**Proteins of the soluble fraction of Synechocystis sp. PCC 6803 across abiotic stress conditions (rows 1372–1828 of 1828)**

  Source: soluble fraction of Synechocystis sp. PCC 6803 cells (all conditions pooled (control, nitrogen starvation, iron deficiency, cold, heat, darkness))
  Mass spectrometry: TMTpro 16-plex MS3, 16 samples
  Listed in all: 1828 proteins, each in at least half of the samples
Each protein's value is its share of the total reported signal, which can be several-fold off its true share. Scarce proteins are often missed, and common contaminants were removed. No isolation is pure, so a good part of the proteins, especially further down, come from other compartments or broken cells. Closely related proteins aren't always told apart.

gene_or_accession	protein_name	share (ppm)
queG	Epoxyqueuosine reductase	22
sll1495	Sll1495 protein	22
slr2099	two-component hybrid sensor and regulator	22
phaC	Poly(3-hydroxyalkanoate) polymerase subunit PhaC	22
slr1125	probable glucosyl transferase	22
sll0221	bacterioferritin comigratory protein	21
sll7028	Sll7028 protein	21
sll1489	circadian phase modifier CpmA homolog	21
sll0981	unknown protein	21
slr0021	Putative protease slr0021	21
sll1388	Universal stress protein Sll1388	21
sll0141	Sll0141 protein	21
aroQ	3-dehydroquinate dehydratase	21
slr1419	Uncharacterized SufE-like protein slr1419	21
sll7066	unknown protein	21
rnc2	Ribonuclease 3 2	21
ssl3291	Ssl3291 protein	21
truA	tRNA pseudouridine synthase A	21
sll1170	unknown protein	20
slr0257	periplasmic carboxyl-terminal protease	20
slr1239	pyridine nucleotide transhydrogenase alpha subunit	20
cysH	Phosphoadenosine 5'-phosphosulfate reductase	20
slr2053	putative hydrolase	20
psbP	CyanoP	20
slr1803	adenine-specific DNA methylase	20
slr1048	hypothetical protein	20
chlD	Magnesium-chelatase subunit ChlD	20
slr1571	unknown protein	20
slr1870	Slr1870 protein	20
slr1815	Slr1815 protein	20
sll0488	Sll0488 protein	20
sll0451	UPF0039 protein sll0451	20
sll0558	Ycf53-like protein	20
sll1957	transcriptional regulator	19
ssr0332	Ssr0332 protein	19
slr1378	Slr1378 protein	19
ssr9004	hypothetical protein	19
ssr1527	probable molybdopterin	19
slr0334	unknown protein	19
slr0937	unknown protein	19
cpcE	Phycocyanobilin lyase subunit alpha	19
sll7077	Sll7077 protein	19
sbpA	Sulfate-binding protein	19
sll1222	Sll1222 protein	19
sll1484	type 2 NADH dehydrogenase	19
slr0852	Slr0852 protein	19
slr1932	unknown protein	19
slr0320	Slr0320 protein	19
slr0197	competence protein	18
sll1573	Sll1573 protein	18
slr0482	unknown protein	18
sll1542	Sll1542 protein	18
slr0596	Creatinine amidohydrolase	18
spoT	Probable guanosine-3',5'-bis(diphosphate) 3'-pyrophosphohydrolase	18
slr1414	two-component sensor histidine kinase	18
glbN	Group 1 truncated hemoglobin GlbN	18
rnc1	Ribonuclease 3 1	18
sll1557	succinyl-CoA synthetase alpha chain	18
sll1039	Sll1039 protein	18
slr1343	Slr1343 protein	18
cysE	Serine acetyltransferase	18
phaE	Poly(3-hydroxyalkanoate) polymerase subunit PhaE	18
ssl8003	unknown protein	18
sll0766	UPF0758 protein sll0766	18
slr0459	Slr0459 protein	18
slr5058	Slr5058 protein	18
sll1863	unknown protein	18
ggt	Glutathione hydrolase proenzyme	18
slr6050	site-specific DNA-methyltransferase (adenine-specific)	18
ccmN	Carboxysome assembly protein CcmN	18
slr1717	Uncharacterized protein slr1717	17
sll1045	mutator MutT protein	17
sll0625	unknown protein	17
slr0613	Slr0613 protein	17
sll2015	Sll2015 protein	17
slr1520	oxidoreductase, aldo/keto reductase family	17
sll0162	Sll0162 protein	17
sll0300	riboflavin synthase alpha chain	17
slr0880	similar to fibronectin binding protein	17
slr1686	Slr1686 protein	17
nth	Endonuclease III	17
sll1442	Sll1442 protein	17
slr0245	Uncharacterized protein slr0245	17
slr0262	unknown protein	17
sll1911	Sll1911 protein	17
sll0721	unknown protein	17
sll1384	similar to DnaJ protein	17
slr1421	unknown protein	17
slr1117	Slr1117 protein	17
sll0982	Uncharacterized thylakoid-associated protein sll0982	17
slr1098	Slr1098 protein	16
sll1872	transcriptional regulator	16
slr1425	Slr1425 protein	16
slr1816	Slr1816 protein	16
rre1	Response regulator Rre1	16
slr1565	Uncharacterized protein slr1565	16
sll1160	Sll1160 protein	16
sll1692	Sll1692 protein	16
slr1881	ATP-binding subunit of the ABC-type Nat permease for neutral amino acids	16
slr1033	unknown protein	16
slr6100	Slr6100 protein	16
slr1243	unknown protein	16
sll1979	Sll1979 protein	16
sll1730	unknown protein	16
slr1811	Slr1811 protein	16
slr1106	prohibitin	16
slr1039	Slr1039 protein	16
sll1041	similar to sulfate transport ATP-binding protein CysA	16
sll0405	unknown protein	16
sll0021	probable exonuclease	15
slr0885	Slr0885 protein	15
slr1861	probable sigma regulatory factor	15
recF	DNA replication and repair protein RecF	15
slr1270	periplasmic protein, function unknown	15
sll1367	Sll1367 protein	15
sll0216	Sll0216 protein	15
sll1959	probable inositol monophosphatase	15
slr1742	probable cobyric acid synthase	15
sll0456	Sll0456 protein	15
slr0384	sulfoquinovosyldiacylglycerol biosynthesis protein SqdX	15
ssl2065	unknown protein	15
sll1268	unknown protein	15
ureA	Urease subunit gamma	15
slr0060	unknown protein	15
slr0300	Slr0300 protein	14
slr1043	similar to chemotaxis protein CheW	14
sll1924	cAMP receptor protein sycrp1 homolog	14
slr0302	unknown protein	14
sll1247	Uncharacterized protein sll1247	14
slr1693	two-component response regulator PatA subfamily	14
slr1837	two-component system response regulator OmpR subfamily	14
slr1227	chloroplastic outer envelope membrane protein homolog	14
slr2030	Slr2030 protein	14
slr0210	two-component sensor histidine kinase	14
sll0424	Sll0424 protein	14
sll0489	ATP-binding protein of ABC transporter	14
slr1998	Slr1998 protein	14
rsmA	Ribosomal RNA small subunit methyltransferase A	13
slr1592	Uncharacterized RNA pseudouridine synthase slr1592	13
sll1723	probable glycosyltransferase	13
ssr2975	unknown protein	13
sll0864	Sll0864 protein	13
slr0250	Slr0250 protein	13
sll0325	Sll0325 protein	13
slr0668	unknown protein	13
sll0380	probable glycosyltransferase	13
sll1142	Sll1142 protein	13
ggtA	Osmoprotective compounds uptake ATP-binding protein GgtA	13
pacS	Probable copper-transporting ATPase PacS	13
slr0688	Slr0688 protein	13
ddpX	D-alanyl-D-alanine dipeptidase	13
slr1774	unknown protein	13
sll0195	probable ATP-dependent protease	13
arsH	NADPH-dependent quinone reductase ArsH	13
slr0416	unknown protein	13
ribF	Bifunctional riboflavin kinase/FMN adenylyltransferase	13
slr2059	iron-sulfur cluster binding protein homolog	13
slr1440	Slr1440 protein	13
slr0678	Putative biopolymer transport protein ExbD	13
sll1062	unknown protein	13
sll1584	ferredoxin like protein	13
sll0944	Uncharacterized protein sll0944	13
sll1017	Putative ammonium transporter sll1017	12
sll0108	Putative ammonium transporter sll0108	12
ssl2667	an assembly factor for iron-sulfur culsters	12
recG	ATP-dependent DNA helicase RecG	12
slr1073	unknown protein	12
tmk	Thymidylate kinase	12
slr1778	unknown protein	12
sll0823	probable succinate dehydrogenase iron-sulfur protein	12
slr0303	Slr0303 protein	12
ssl0312	Ssl0312 protein	12
sll0243	unknown protein	12
gtr	Glucose transport protein	12
sll1349	phosphoglycolate phosphatase	12
slr1533	Slr1533 protein	12
slr0362	Slr0362 protein	12
slr1694	expression activator appA homolog	12
spkC	Serine/threonine-protein kinase C	12
slr1201	urea transport system permease protein	12
sll5059	two-component response regulator	12
cmpR	HTH-type transcriptional activator CmpR	12
slr1982	two-component response regulator CheY subfamily	12
slr0941	Slr0941 protein	12
slr0575	Thylakoid membrane protein slr0575	12
mutS2	Endonuclease MutS2	12
slr1931	type 4 pilin-like protein	11
slr1579	Slr1579 protein	11
slr0145	unknown protein	11
sll0905	Nucleoside triphosphate pyrophosphatase	11
radA	DNA repair protein RadA	11
sll8002	Sll8002 protein	11
slr0397	Slr0397 protein	11
arsI2/arsI1	Arsenate reductase ArsI2	11
sll1124	two-component sensor histidine kinase, phytochrome-like protein	11
slr1072	GDP-D-mannose dehydratase	11
slr1376	Slr1376 protein	11
slr0089	gamma-tocopherol methyltransferase	11
slr1095	Slr1095 protein	11
rsmE	Ribosomal RNA small subunit methyltransferase E	11
ssl0294	UPF0426 protein ssl0294	11
ssl0511	Ssl0511 protein	11
slr1210	unknown protein	11
ssr3341	Ssr3341 protein	11
ruvA	Holliday junction branch migration complex subunit RuvA	10
dnaE-N	DNA polymerase III subunit alpha	10
sll1457	probable glycosyltransferase	10
sll0656	unknown protein	10
slr1340	unknown protein	10
sll6060	probable acetyltransferase	10
slr0184	unknown protein	10
cofH	5-amino-6-(D-ribitylamino)uracil--L-tyrosine 4-hydroxyphenyl transferase	10
slr1032	unknown protein	10
ssl3044	probable ferredoxin	10
slr1628	Slr1628 protein	10
slr1603	Slr1603 protein	10
sll0471	Sll0471 protein	10
sll0808	putative transposase	10
sll0042	methyl-accepting chemotaxis protein for positive phototaxis	9.8
slr0491	Slr0491 protein	9.7
slr1109	similar to ankyrin	9.7
slr1094	Slr1094 protein	9.7
sll1318	Sll1318 protein	9.6
sll1950	unknown protein	9.6
slr0664	Slr0664 protein	9.6
hypB	Hydrogenase maturation factor HypB	9.5
msrA2	Peptide methionine sulfoxide reductase MsrA 2	9.5
ycf39	Photosystem II assembly factor Ycf39	9.5
sll1174	unknown protein	9.4
slr0226	unknown protein	9.4
sll1481	ABC-transporter membrane fusion protein	9.2
slr0309	Uncharacterized methyltransferase slr0309	9.1
sll0309	unknown protein	9.1
sll0306	RNA polymerase group 2 sigma factor	9.1
slr1070	unknown protein	9
ureF	Urease accessory protein UreF	9
sll0933	Sll0933 protein	9
slr1493	Slr1493 protein	9
sll1902	Sll1902 protein	8.9
sll0992	putative esterase	8.9
sll1708	two-component response regulator NarL subfamily	8.8
sll1524	Sll1524 protein	8.8
sll0654	alkaline phosphatase	8.8
slr0236	similar to glutathione S-transferase	8.8
slr1468	Tymocyte protein cThy28kD	8.8
slr0765	Slr0765 protein	8.8
slr2125	Slr2125 protein	8.7
sll1623	ABC transporter ATP-binding protein	8.6
slr0418	putative transcripton factor DevT homolog	8.6
rsmG	Ribosomal RNA small subunit methyltransferase G	8.5
slr0938	probable UDP-N-acetylmuramyl tripeptide synthetase	8.4
slr0408	unknown protein	8.2
sll0415	Uncharacterized ABC transporter ATP-binding protein sll0415	8
slr1629	Uncharacterized RNA pseudouridine synthase slr1629	7.9
sll0723	unknown protein	7.9
slr6001	two-component hybrid sensor and regulator	7.9
slr1037	two-component response regulator CheY subfamily	7.9
slr1236	Slr1236 protein	7.8
smf	Protein Smf	7.8
sll1658	Sll1658 protein	7.8
hslO	33 kDa chaperonin	7.8
slr1324	two-component hybrid sensor and regulator	7.7
slr5022	probable aminotransferase	7.7
slr0251	ATP-binding protein of ABC transporter	7.6
slr1434	pyridine nucleotide transhydrogenase beta subunit	7.5
sll8012	unknown protein	7.5
sll1129	2-hydroxy-6-oxohepta-2,4-dienoate hydrolase	7.3
ssl1762	hypothetical protein	7.3
slr0654	unknown protein	7.3
slr0865	Slr0865 protein	7.2
sll1360	DNA polymerase III subunit gamma/tau	7.2
sll0638	periplasmic protein, function unknown	7.2
bioD	ATP-dependent dethiobiotin synthetase BioD	7.2
sll1757	Sll1757 protein	7.1
sll0406	unknown protein	7.1
slr0982	probable polysaccharide ABC transporter ATP binding subunit	7
slr1393	phytochrome-like protein, two-component sensor histidine kinase	7
slr0637	Slr0637 protein	6.9
slr1748	probable phosphoglycerate mutase	6.9
slr0556	Pyridoxal phosphate homeostasis protein	6.8
slr1552	unknown protein	6.7
dnaB	Replicative DNA helicase DnaB	6.7
sll1378	periplasmic protein, function unknown	6.7
sll0205	Sll0205 protein	6.6
slr5016	unknown protein	6.6
slr2081	prephenate dehydrogenase	6.5
sll0085	unknown protein	6.5
sll1507	salt-induced periplasmic protein	6.4
sll0540	phosphate-binding protein PstS homolog	6.4
slr0788	similar to pre-B cell enhancing factor	6.4
ssl0105	hypothetical protein	6.3
sll0038	positive phototaxis protein, two-component response regulator PatA subfamily	6.3
aroK	Shikimate kinase	6.2
slr1232	unknown protein	6.2
folP	Dihydropteroate synthase	6.2
slr1879	precorrin-2 methyltransferase	6.2
queE	7-carboxy-7-deazaguanine synthase	6.2
sll0005	Uncharacterized protein sll0005	6.1
slr0120	probable tRNA/rRNA methyltransferase	6.1
slr1362	Slr1362 protein	6
sll0925	Uncharacterized protein sll0925	6
sll1004	Sll1004 protein	5.9
moaC/mobA	Molybdenum cofactor biosynthesis bifunctional protein	5.9
slr0904	competence protein ComM homolog	5.9
slr1235	Slr1235 protein	5.8
slr1535	Slr1535 protein	5.8
spkF	Serine/threonine-protein kinase F	5.8
sll0310	Sll0310 protein	5.7
slr0612	Uncharacterized RNA pseudouridine synthase slr0612	5.7
sll5083	unknown protein	5.6
sll5042	probable sulfotransferase	5.6
ssl0467	unknown protein	5.5
slr1332	beta ketoacyl-acyl carrier protein synthase	5.5
atpF	ATP synthase subunit b	5.5
slr0801	Slr0801 protein	5.5
uppS	Isoprenyl transferase	5.5
slr1472	Slr1472 protein	5.4
sll0752	Sll0752 protein	5.4
slr0377	unknown protein	5.3
pma1	Cation-transporting ATPase pma1	5.2
prmC	Release factor glutamine methyltransferase	5.2
slr1570	Slr1570 protein	5.2
slr7010	unknown protein	5.1
sll0912	ABC transporter ATP binding protein	5.1
sasA	Adaptive-response sensory kinase SasA	5.1
murG	UDP-N-acetylglucosamine--N-acetylmuramyl-(pentapeptide) pyrophosphoryl-undecaprenol N-acetylglucosamine transferase	5.1
slr0724	HtaR suppressor protein homolog	5.1
sll0294	Sll0294 protein	5
slr1209	Slr1209 protein	5
sll1291	two-component response regulator PatA subfamily	5
slr7041	probable growth inhibitor, PemK-like protein	4.9
sll1283	similar to stage II sporulation protein D	4.9
sll0661	hypothetical protein YCF35	4.9
slr0458	unknown protein	4.9
kdpB	Potassium-transporting ATPase ATP-binding subunit	4.8
sll0055	processing protease	4.7
slr0373	Slr0373 protein	4.7
slr1495	Slr1495 protein	4.7
slr1083	Slr1083 protein	4.6
crtB	15-cis-phytoene synthase	4.6
slr6034	cytidine deaminase	4.6
slr1760	two-component response regulator	4.6
kaiB1	Circadian clock oscillator protein KaiB1	4.6
slr1907	Slr1907 protein	4.5
slr0816	Slr0816 protein	4.5
slr1203	Slr1203 protein	4.5
slr1257	unknown protein	4.4
slr0727	unknown protein	4.4
slr0337	Slr0337 protein	4.3
slr1851	Uncharacterized protein slr1851	4.3
sll1831	glycolate oxidase subunit, (Fe-S)protein	4.3
cyp120	Putative cytochrome P450 120	4.2
sll0418	2-methyl-6-phytyl-1,4-hydroquinone methyltransferase	4.2
sll0318	Sll0318 protein	4.2
pxcA	Proton extrusion protein PxcA	4.2
slr7054	unknown protein	4.1
cofG	7,8-didemethyl-8-hydroxy-5-deazariboflavin synthase	4.1
slr0152	serine/threonine protein kinase	4
hemH	Ferrochelatase	4
slr1429	Slr1429 protein	4
slr1305	two-component response regulator	4
sll0268	Sll0268 protein	4
sll0860	Sll0860 protein	4
sll0071	Sll0071 protein	4
slr1916	probable esterase	4
slr0216	bifunctional cobalamin biosynthesis protein CobP	3.9
slr0682	Histidinol dehydrogenase homolog	3.8
sll0066	unknown protein	3.7
slr0023	unknown protein	3.7
slr0971	Slr0971 protein	3.6
ssl0258	hypothetical protein	3.6
slr1398	unknown protein	3.6
sll0736	Sll0736 protein	3.5
slr0655	Slr0655 protein	3.5
sll1697	Thylakoid-associated protein sll1697	3.5
sll1764	unknown protein	3.5
sll1390	Sll1390 protein	3.5
ssl2648	hypothetical protein	3.4
slr2013	Slr2013 protein	3.4
cobA	Uroporphyrinogen-III C-methyltransferase	3.3
slr5101	Slr5101 protein	3.3
rbpA	Putative RNA-binding protein RbpA	3.2
slr1498	putative hydrogenase expression/formation protein HypD	3.2
sll1568	fibrillin	3.2
sll0398	Deoxyguanosinetriphosphate triphosphohydrolase-like protein	3.1
sll1434	penicillin-binding protein	3
slr0317	Slr0317 protein	3
slr2127	Slr2127 protein	2.9
sll1897	Sll1897 protein	2.9
slr1178	Slr1178 protein	2.9
secY	Protein translocase subunit SecY	2.9
slr2052	Slr2052 protein	2.9
menG	2-phytyl-1,4-naphtoquinone methyltransferase	2.8
sll0513	Sll0513 protein	2.8
slr1071	unknown protein	2.8
sll1193	Sll1193 protein	2.7
petB	Cytochrome b6	2.7
slr2071	unknown protein	2.7
slr0356	Slr0356 protein	2.7
sll0002	penicillin-binding protein	2.6
slr0091	aldehyde dehydrogenase	2.6
ndhA	NAD(P)H-quinone oxidoreductase subunit 1	2.6
sll1455	Sll1455 protein	2.5
sll1689	group2 RNA polymerase sigma factor SigE	2.5
slr1897	periplasmic sugar-binding protein of ABC transporter	2.5
slr0630	Slr0630 protein	2.5
slr0651	Slr0651 protein	2.5
cph2	Phytochrome-like protein cph2	2.4
sll1534	probable glycosyltransferase	2.4
slr1113	ATP-binding protein of ABC transporter	2.4
slr1245	transcriptional regulator	2.3
slr0056	chlorophyll a synthase	2.3
sll0263	unknown protein	2.3
sll1104	periplasmic substrate-binding protein of a TRAP-type permease that mediates sodium-dependent glutamate transport GtrC	2.2
sll0563	unknown protein	2.1
sll1866	L-threonylcarbamoyladenylate synthase	2.1
sll1072	Sll1072 protein	2
slr0544	ATP-binding protein of ABC transporter	2
rpmH	Large ribosomal subunit protein bL34	2
sll1503	unknown protein	1.9
ssl1911	glutamine synthetase inactivating factor IF7	1.9
slr1196	periplasmic protein, function unknown	1.8
slr0058	Slr0058 protein	1.8
sll0337	phosphate sensor, two-component sensor histidine kinase	1.8
sll0109	chorismate mutase	1.8
slr1869	unknown protein	1.7
sll1276	ATP-binding protein of ABC transporter	1.7
preA	Prenyl transferase	1.6
rub	Rubredoxin	1.5
sll2008	processing protease	1.4
ssr9005	unknown protein	1.4
cikA	Circadian input-output histidine kinase CikA	1.4
slr0804	probable D-alanyl-D-alanine carboxypeptidase	1.4
slr1721	Slr1721 protein	1.3
slr0383	Slr0383 protein	1.3
nrtD	Nitrate import ATP-binding protein NrtD	1.2
sll1151	unknown protein	1.2
slr0702	unknown protein	1.2
slr1046	putative TatA protein	1.2
sll1921	Sll1921 protein	1.2
sll1512	Uncharacterized HTH-type transcriptional regulator sll1512	1
sll1002	hypothetical protein YCF22	1
sll7063	unknown protein	0.94
slr1085	probable glycosyltransferase	0.9
sll1138	Sll1138 protein	0.87
sll1601	Sll1601 protein	0.81
slr1710	penicillin-binding protein	0.81
slr2095	putative transposase	0.72
sll8006	type I restriction-modification system, S subunit	0.69
slr1739	photosystem II 13 kDa protein homolog	0.68
slr0617	unknown protein	0.66
glmM	Phosphoglucosamine mutase	0.48
sll1003	two-component sensor histidine kinase	0.46
sll5060	two-component hybrid sensor & regulator	0.45
sll0154	Putative gluconeogenesis factor	0.35
slr1272	probable porin	0.28
sll1396	unknown protein	0.11